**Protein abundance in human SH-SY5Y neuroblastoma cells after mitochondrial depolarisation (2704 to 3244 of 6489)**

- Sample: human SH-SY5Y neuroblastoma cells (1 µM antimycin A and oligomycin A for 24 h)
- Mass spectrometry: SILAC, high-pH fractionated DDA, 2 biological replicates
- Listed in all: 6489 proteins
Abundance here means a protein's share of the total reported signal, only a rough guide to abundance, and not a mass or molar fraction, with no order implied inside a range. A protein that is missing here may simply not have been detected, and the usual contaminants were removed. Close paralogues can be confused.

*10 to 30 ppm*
- AAR2 [Q9Y312]
- ABCB6 [Q9NP58]
- ABHD14B [Q96IU4]
- ABHD16A [O95870]
- ABI1 [Q8IZP0]
- ABR [Q12979]
- ABRAXAS2 [Q15018]
- ACAA1 [P09110]
- ACADSB [P45954]
- ACY1 [Q03154]
- ACYP1 [P07311]
- ADO [Q96SZ5]
- ADPGK [Q9BRR6]
- AFAP1 [Q8N556]
- AFG2B [Q9BVQ7]
- AKAP1 [Q92667]
- AKAP17A [Q02040]
- AKAP8 [O43823]
- AKAP9 [Q99996]
- ALDH4A1 [P30038]
- ALG2 [Q9H553]
- ANAPC1 [Q9H1A4]
- AP2S1 [P53680]
- AP3S1 [Q92572]
- APOO [Q9BUR5]
- ARAP3 [Q8WWN8]
- ARFGAP2 [Q8N6H7]
- ARHGEF12 [Q9NZN5]
- ARID2 [Q68CP9]
- ARIH1 [Q9Y4X5]
- ARMC10 [Q8N2F6]
- ARMC8 [Q8IUR7]
- ARMT1 [Q9H993]
- ARPP19 [P56211]
- ARRB1 [P49407]
- ARVCF [O00192]
- ASCC2 [Q9H1I8]
- ASF1A [Q9Y294]
- ASMTL [O95671]
- ASPH [Q12797]
- ATG3 [Q9NT62]
- ATP1B3 [P54709]
- ATP2C1 [P98194]
- ATP5MF [P56134]
- ATP5MJ [P56378]
- ATP6V1F [Q16864]
- ATP8A1 [Q9Y2Q0]
- AVL9 [Q8NBF6]
- B3GAT3 [O94766]
- BABAM1 [Q9NWV8]
- BABAM2 [Q9NXR7]
- BAG5 [Q9UL15]
- BAIAP2 [Q9UQB8]
- BARGIN [Q6ZT62]
- BAZ1A [Q9NRL2]
- BCKDHA [P12694]
- BCKDHB [P21953]
- BCL7A [Q4VC05]
- BOD1L1 [Q8NFC6]
- BPHL [Q86WA6]
- BPNT2 [Q9NX62]
- BTAF1 [O14981]
- BUD23 [O43709]
- C17orf75 [Q9HAS0]
- C19orf53 [Q9UNZ5]
- C8orf82 [Q6P1X6]
- C9orf78 [Q9NZ63]
- CAB39 [Q9Y376]
- CAST [E9PCH5]
- CBR3 [O75828]
- CCDC12 [Q8WUD4]
- CCDC51 [Q96ER9]
- CCDC71 [Q8IV32]
- CCDC86 [Q9H6F5]
- CCNT1 [O60563]
- CD276 [Q5ZPR3]
- CDC16 [Q13042]
- CDC23 [Q9UJX2]
- CDC27 [P30260]
- CDC42EP4 [Q9H3Q1]
- CDK2 [P24941]
- CDK9 [P50750]
- CDYL [Q9Y232]
- CENPB [P07199]
- CEP128 [Q6ZU80]
- CEP41 [Q9BYV8]
- CEP44 [Q9C0F1]
- CEP85L [Q5SZL2]
- CERT1 [Q9Y5P4]
- CFAP298 [P57076]
- CHMP7 [Q8WUX9]
- CHP1 [Q99653]
- CIAO2B [Q9Y3D0]
- CLIP2 [Q9UDT6]
- CMSS1 [Q9BQ75]
- CNOT10 [Q9H9A5]
- CNOT2 [Q9NZN8]
- CNOT7 [Q9UIV1]
- COG2 [Q14746]
- COLEC11 [Q9BWP8]
- COMMD9 [Q9P000]
- COPS7A [Q9UBW8]
- COQ7 [Q99807]
- COX7A2L [O14548]
- CPLX2 [Q6PUV4]
- CPOX [P36551]
- CPSF4 [O95639]
- CRACD [Q6ZU35]
- CRAT [P43155]
- CRELD1 [Q96HD1]
- CROCC [Q5TZA2]
- CSNK1D [P48730]
- CSRP2 [Q16527]
- CTDSPL2 [Q05D32]
- CTTNBP2NL [Q9P2B4]
- CWC15 [Q9P013]
- CWC27 [Q6UX04]
- CYB561 [P49447]
- CYB5R4 [Q7L1T6]
- CYFIP2 [Q96F07]
- DACH1 [Q9UI36]
- DBT [P11182]
- DCAF1 [Q9Y4B6]
- DCP1A [Q9NPI6]
- DCUN1D1 [Q96GG9]
- DCUN1D5 [Q9BTE7]
- DDB2 [Q92466]
- DDI2 [Q5TDH0]
- DDRGK1 [Q96HY6]
- DDX49 [Q9Y6V7]
- DDX54 [Q8TDD1]
- DERL1 [Q9BUN8]
- DICER1 [Q9UPY3]
- DIP2B [Q9P265]
- DLK1 [P80370]
- DMAP1 [Q9NPF5]
- DMXL2 [Q8TDJ6]
- DNAJC6 [O75061]
- DOCK1 [Q14185]
- DOCK11 [Q5JSL3]
- DRG2 [P55039]
- DUSP3 [P51452]
- DYNLL2 [Q96FJ2]
- EHD4 [Q9H223]
- EHMT1 [Q9H9B1]
- EIF1B [O60739]
- ELMO1 [Q92556]
- EMC7 [Q9NPA0]
- EMC8 [O43402]
- EP400 [Q96L91]
- EPHX1 [P07099]
- ERLEC1 [Q96DZ1]
- ESF1 [Q9H501]
- ETHE1 [O95571]
- EXOC6 [Q8TAG9]
- FAM114A2 [Q9NRY5]
- FAM91A1 [Q658Y4]
- FANCD2 [Q9BXW9]
- FBXO22 [Q8NEZ5]
- FCF1 [Q9Y324]
- FKBP15 [Q5T1M5]
- FKBP9 [O95302]
- FLYWCH2 [Q96CP2]
- FRG1 [Q14331]
- GABARAPL2 [P60520]
- GADD45GIP1 [Q8TAE8]
- GAK [O14976]
- GATAD2A [Q86YP4]
- GBE1 [Q04446]
- GCLC [P48506]
- GEMIN4 [P57678]
- GET4 [Q7L5D6]
- GGA1 [Q9UJY5]
- GGPS1 [O95749]
- GLA [P06280]
- GNB4 [Q9HAV0]
- GNG2 [P59768]
- GOLGA2 [Q08379]
- GPAT4 [Q86UL3]
- GPD1L [Q8N335]
- GPN1 [Q9HCN4]
- GRSF1 [Q12849]
- GSE1 [Q14687]
- GSPT2 [Q8IYD1]
- GSTT2B/GSTT2 [P0CG30]
- GTF2E2 [P29084]
- H6PD [O95479]
- HARS2 [P49590]
- HDAC6 [Q9UBN7]
- HEATR6 [Q6AI08]
- HECTD4 [Q9Y4D8]
- HELZ [P42694]
- HERC2 [O95714]
- HGH1 [Q9BTY7]
- HIP1R [O75146]
- HK2 [P52789]
- HS1BP3 [Q53T59]
- HSPA13 [P48723]
- HSPA2 [P54652]
- IFT27 [Q9BW83]
- ILK [Q13418]
- IMP3 [Q9NV31]
- IMP4 [Q96G21]
- INF2 [Q27J81]
- INPP5F [Q9Y2H2]
- INTS14 [Q96SY0]
- INTS4 [Q96HW7]
- INTS7 [Q9NVH2]
- IPO11 [Q9UI26]
- IPO8 [O15397]
- IRS2 [Q9Y4H2]
- ISL1 [P61371]
- IVNS1ABP [Q9Y6Y0]
- JMJD6 [Q6NYC1]
- JUP [P14923]
- KAT8 [Q9H7Z6]
- KATNB1 [Q9BVA0]
- KGD4 [P82909]
- KHDRBS3 [O75525]
- KIF11 [P52732]
- KLC4 [Q9NSK0]
- KNOP1 [Q1ED39]
- KNTC1 [P50748]
- L2HGDH [Q9H9P8]
- LAMTOR2 [Q9Y2Q5]
- LAMTOR3 [Q9UHA4]
- LANCL2 [Q9NS86]
- LARP4B [Q92615]
- LARS2 [Q15031]
- LCMT1 [Q9UIC8]
- LGALSL [Q3ZCW2]
- LPGAT1 [Q92604]
- LRCH4 [O75427]
- LRPAP1 [P30533]
- LRRC41 [Q15345]
- LRRFIP1 [Q32MZ4]
- LSAMP [Q13449]
- LSM1 [O15116]
- LSM12 [Q3MHD2]
- LTN1 [O94822]
- LYPLAL1 [Q5VWZ2]
- MAN2B1 [O00754]
- MAP7D1 [Q3KQU3]
- MAPRE3 [Q9UPY8]
- MAVS [Q7Z434]
- MBNL1 [Q9NR56]
- MCCC1 [Q96RQ3]
- MCM3AP [O60318]
- MCRIP1 [C9JLW8]
- MDK [P21741]
- MEIS2 [O14770]
- MELTF [P08582]
- METAP2 [P50579]
- METTL14 [Q9HCE5]
- MFF [Q9GZY8]
- MFN2 [O95140]
- MGME1 [Q9BQP7]
- MICOS10 [Q5TGZ0]
- MICOS13 [Q5XKP0]
- MIX23 [Q4VC31]
- MMAB [Q96EY8]
- MMADHC [Q9H3L0]
- MMP2 [P08253]
- MMTAG2 [Q9BU76]
- MOB1B [Q7L9L4]
- MPI [P34949]
- MRGBP [Q9NV56]
- MRPL13 [Q9BYD1]
- MRPL17 [Q9NRX2]
- MRPL18 [Q9H0U6]
- MRPL23 [Q16540]
- MRPL27 [Q9P0M9]
- MRPL41 [Q8IXM3]
- MRPL49 [Q13405]
- MRPL50 [Q8N5N7]
- MRPL55 [Q7Z7F7]
- MRPL9 [Q9BYD2]
- MRPS11 [P82912]
- MRPS15 [P82914]
- MRPS18A [Q9NVS2]
- MRPS18B [Q9Y676]
- MRPS23 [Q9Y3D9]
- MRPS26 [Q9BYN8]
- MRPS30 [Q9NP92]
- MRPS35 [P82673]
- MRRF [Q96E11]
- MSTO1 [Q9BUK6]
- MT-ATP8 [P03928]
- MT-ND1 [P03886]
- MVB12A [Q96EY5]
- MVK [Q03426]
- MYCBP2 [O75592]
- MYL6B [P14649]
- MYO9B [Q13459]
- NACAD [O15069]
- NAGK [Q9UJ70]
- NAPG [Q99747]
- NAT14 [Q8WUY8]
- NAV2 [Q8IVL1]
- NCDN [Q9UBB6]
- NCOR1 [O75376]
- NDUFA11 [Q86Y39]
- NDUFA3 [O95167]
- NDUFA7 [O95182]
- NDUFAF3 [Q9BU61]
- NDUFAF4 [Q9P032]
- NDUFB8 [O95169]
- NDUFS5 [O43920]
- NECAP2 [Q9NVZ3]
- NECTIN1 [Q15223]
- NLE1 [Q9NVX2]
- NOL7 [Q9UMY1]
- NOSIP [Q9Y314]
- NRM [Q8IXM6]
- NT5C [Q8TCD5]
- NT5DC1 [Q5TFE4]
- NUB1 [Q9Y5A7]
- NUBP1 [P53384]
- NUDCD2 [Q8WVJ2]
- NUDT16L1 [Q9BRJ7]
- NUDT2 [P50583]
- NUMB [P49757]
- NUP37 [Q8NFH4]
- NXN [Q6DKJ4]
- OGFR [Q9NZT2]
- ORC5 [O43913]
- OTULINL [Q9NUU6]
- OVCA2 [Q8WZ82]
- PACS1 [Q6VY07]
- PAK1 [Q13153]
- PARN [O95453]
- PAXBP1 [Q9Y5B6]
- PBK [Q96KB5]
- PBX1 [P40424]
- PCCB [P05166]
- PCM1 [Q15154]
- PCYOX1L [Q8NBM8]
- PDCL3 [Q9H2J4]
- PDHX [O00330]
- PELO [Q9BRX2]
- PEX14 [O75381]
- PHKA1 [P46020]
- PHLDB1 [Q86UU1]
- PHOX2B [Q99453]
- PIGT [Q969N2]
- PIP4K2B [P78356]
- PITHD1 [Q9GZP4]
- PITRM1 [Q5JRX3]
- PKN2 [Q16513]
- PLCD4 [Q9BRC7]
- PM20D2 [Q8IYS1]
- PMS2 [P54278]
- PNO1 [Q9NRX1]
- POLR1A [O95602]
- POLR3B [Q9NW08]
- POLR3C [Q9BUI4]
- POU2F1/POU2F3/POU2F2 [P14859]
- PPFIA1 [Q13136]
- PPIL4 [Q8WUA2]
- PPP1R10 [Q96QC0]
- PPP1R2/PPP1R2B [P41236]
- PPWD1 [Q96BP3]
- PRAF2 [O60831]
- PRC1 [O43663]
- PRCC [Q92733]
- PRIM2 [P49643]
- PRKACB [P22694]
- PRKAR1A [P10644]
- PRMT3 [O60678]
- PRRC1 [Q96M27]
- PRUNE1 [Q86TP1]
- PSME4 [Q14997]
- PTDSS1 [P48651]
- PTGR2 [Q8N8N7]
- PTRHD1 [Q6GMV3]
- PURB [Q96QR8]
- PUS1 [Q9Y606]
- PWP1 [Q13610]
- QKI [Q96PU8]
- QSOX2 [Q6ZRP7]
- RAB5B [P61020]
- RAB6B [Q9NRW1]
- RABL3 [Q5HYI8]
- RAC3 [P60763]
- RAF1 [P04049]
- RAI1 [Q7Z5J4]
- RALGAPA1 [Q6GYQ0]
- RAMAC/RAMACL [Q9BTL3]
- RAP1GAP2 [Q684P5]
- RBBP6 [Q7Z6E9]
- RBBP9 [O75884]
- RBM33 [Q96EV2]
- RBM34 [P42696]
- RBMS3 [Q6XE24]
- RBPJ [Q06330]
- RCOR1 [Q9UKL0]
- RHOC [P08134]
- RHOG [P84095]
- RIMOC1 [A6NDU8]
- RIPOR1 [Q6ZS17]
- RNF114 [Q9Y508]
- RNGTT [O60942]
- ROMO1 [P60602]
- RPAP1 [Q9BWH6]
- RPAP3 [Q9H6T3]
- RPH3A [Q9Y2J0]
- RPL22L1 [Q6P5R6]
- RPL36AL [Q969Q0]
- RPP30 [P78346]
- RPS6KA3 [P51812]
- RPTOR [Q8N122]
- RRP7A [Q9Y3A4]
- RSBN1L [Q6PCB5]
- RSU1 [Q15404]
- SAAL1 [Q96ER3]
- SACS [Q9NZJ4]
- SAP130 [Q9H0E3]
- SAP30BP [Q9UHR5]
- SARS2 [Q9NP81]
- SCAF1 [Q9H7N4]
- SCLY [Q96I15]
- SCOC [Q9UIL1]
- SCRN3 [Q0VDG4]
- SCYL1 [Q96KG9]
- SCYL2 [Q6P3W7]
- SDAD1 [Q9NVU7]
- SDF2 [Q99470]
- SEL1L [Q9UBV2]
- SELENOI [Q9C0D9]
- SEPTIN8 [Q92599]
- SH3BP4 [Q9P0V3]
- SHD [Q96IW2]
- SHOC2 [Q9UQ13]
- SHPK [Q9UHJ6]
- SIGMAR1 [Q99720]
- SLC18A1 [P54219]
- SLC27A3 [Q5K4L6]
- SLC27A4 [Q6P1M0]
- SLC2A1 [P11166]
- SLC39A7 [Q92504]
- SLC7A1 [P30825]
- SMAD2 [Q15796]
- SMAD4 [Q13485]
- SMC6 [Q96SB8]
- SNAP91 [O60641]
- SNF8 [Q96H20]
- SNIP1 [Q8TAD8]
- SNRNP27 [Q8WVK2]
- SNX5 [Q9Y5X3]
- SP1 [P08047]
- SPAG7 [O75391]
- SPAST [Q9UBP0]
- SPC24 [Q8NBT2]
- SPIN1 [Q9Y657]
- SPOUT1 [Q5T280]
- SRGAP2/SRGAP2B/SRGAP2C [O75044]
- SRPK1 [Q96SB4]
- SS18 [Q15532]
- SSR1 [P43307]
- STAT3 [P40763]
- STIM1 [Q13586]
- STK26 [Q9P289]
- STK39 [Q9UEW8]
- STRIP1 [Q5VSL9]
- STRN3 [Q13033]
- STX12 [Q86Y82]
- STX1A [Q16623]
- STX8 [Q9UNK0]
- SUMF2 [Q8NBJ7]
- SUMO3 [P55854]
- SUN2 [Q9UH99]
- SURF6 [O75683]
- SUZ12 [Q15022]
- SYN1 [P17600]
- SYNE3 [Q6ZMZ3]
- SYNPO [Q8N3V7]
- TAF1/TAF1L [P21675]
- TASOR [Q9UK61]
- TBC1D13 [Q9NVG8]
- TBC1D15 [Q8TC07]
- TBC1D24 [Q9ULP9]
- TBK1 [Q9UHD2]
- TBPL1 [P62380]
- TELO2 [Q9Y4R8]
- TIGAR [Q9NQ88]
- TIMM10 [P62072]
- TLE3 [Q04726]
- TLK2 [Q86UE8]
- TMED5 [Q9Y3A6]
- TMEM126A [Q9H061]
- TMEM205 [Q6UW68]
- TMEM214 [Q6NUQ4]
- TMEM97 [Q5BJF2]
- TMTC3 [Q6ZXV5]
- TMX3 [Q96JJ7]
- TOM1L1 [O75674]
- TOMM5 [Q8N4H5]
- TOMM6 [Q96B49]
- TRAPPC3 [O43617]
- TRIP4 [Q15650]
- TTC27 [Q6P3X3]
- TTC28 [Q96AY4]
- TTI1 [O43156]
- TWIST1/TWIST2 [Q15672]
- TXNL4A [P83876]
- UAP1L1 [Q3KQV9]
- UBE2Q1 [Q7Z7E8]
- UFSP2 [Q9NUQ7]
- UNK [Q9C0B0]
- UPF2 [Q9HAU5]
- URI1 [O94763]
- USP11 [P51784]
- USP15 [Q9Y4E8]
- USP19 [E7ESU0]
- USP48 [Q86UV5]
- VASP [P50552]
- VIPAS39 [Q9H9C1]
- VKORC1L1 [A0A3B3ISV4]
- VMP1 [Q96GC9]
- VPS33A [Q96AX1]
- VPS50 [Q96JG6]
- VPS53 [Q5VIR6]
- VWA8 [A3KMH1]
- WAC [Q9BTA9]
- WASF1 [Q92558]
- WASF2 [Q9Y6W5]
- WDR70 [Q9NW82]
- WFS1 [O76024]
- WIPI2 [Q9Y4P8]
- WNK1 [Q9H4A3]
- WWP2 [O00308]
- XXYLT1 [Q8NBI6]
- ZC2HC1A [Q96GY0]
- ZCCHC8 [Q6NZY4]
- ZKSCAN1 [P17029]
- ZNF280C [Q8ND82]
- ZNF316 [A6NFI3]
- ZNF318 [Q5VUA4]
- ZNF362 [Q5T0B9]
- ZNF598 [Q86UK7]
- ZNF8 [P17098]